## rpsU – Small ribosomal subunit protein bS21 in Akkermansia muciniphila

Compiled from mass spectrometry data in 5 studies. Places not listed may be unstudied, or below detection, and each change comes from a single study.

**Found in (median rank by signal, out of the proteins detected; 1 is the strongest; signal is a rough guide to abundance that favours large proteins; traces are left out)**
  cultured cells	#180 of 1400 (4 studies, 73 to 340)
  feces (Mus musculus with Bacteroides caecimuris with Akkermansia muciniphila)	#1700 of 3900 (1 study)

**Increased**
  added Akkermansia muciniphila vs Bacteroides caecimuris alone, in control mice — feces of gnotobiotic mice colonized with Bacteroides caecimuris — quantified only in wild type, +Akkermansia (n=6)
  added Akkermansia muciniphila vs Bacteroides caecimuris alone, in Hsp60-deleted mice — feces of gnotobiotic mice colonized with Bacteroides caecimuris — quantified only in Hsp60 deletion, +Akkermansia (n=6)